## Mus musculus Nr4a2 (Nuclear receptor subfamily 4 group A member 2)

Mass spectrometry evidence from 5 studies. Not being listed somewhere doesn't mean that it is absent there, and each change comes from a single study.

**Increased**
primary CD4+ T cells from mice transduced with an empty vector; CD3/CD28 activation for 24 h vs non-stimulated, empty vector: quantified only in Control 24 h (n=4)
primary CD4+ T cells from mice transduced with an empty vector; CD3/CD28 activation for 48 h vs non-stimulated, empty vector: quantified only in Control 48 h (n=4)
CD8+ T cells from wild-type mice; CD3/CD28 stimulation for 48 h vs not stimulated, Foxk1 knockout: quantified only in KO 48 h (n=4)
in vitro activated cytotoxic T lymphocytes from mouse, maintained in IL-2; Usp30 knockout vs wild type, IL-2 maintained: 4.6-fold (n=4)
in vitro activated cytotoxic T lymphocytes from mouse, maintained in IL-2; 4.5 h anti-CD3 restimulation vs IL-2 only, wild type: 48-fold (n=4)
in vitro activated cytotoxic T lymphocytes from mouse, maintained in IL-2; 4.5 h anti-CD3 restimulation vs IL-2 only, Usp30 knockout: 16-fold (n=4)
cytotoxic CD8+ T cells (CTL) generated in culture from P14 TCR-transgenic mouse lymphocytes; TCR restimulation (4 h) vs unstimulated: quantified only in TCR 4 h (n=3)
SILAC heavy-labelled mouse MIN6 insulinoma cells; lean-mouse adipocyte EVs (ultracentrifugation) vs vehicle: 1.8-fold (n=4)
SILAC heavy-labelled mouse MIN6 insulinoma cells; obese-mouse adipocyte EVs (ultracentrifugation) vs vehicle: 1.9-fold (n=4)

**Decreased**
in vitro activated cytotoxic T lymphocytes from mouse, maintained in IL-2; cycloheximide vs none, during 4.5 h anti-CD3 restimulation, wild type: 7.3-fold (n=4)
in vitro activated cytotoxic T lymphocytes from mouse, maintained in IL-2; cycloheximide vs none, during 4.5 h anti-CD3 restimulation, Usp30 knockout: 27-fold (n=4)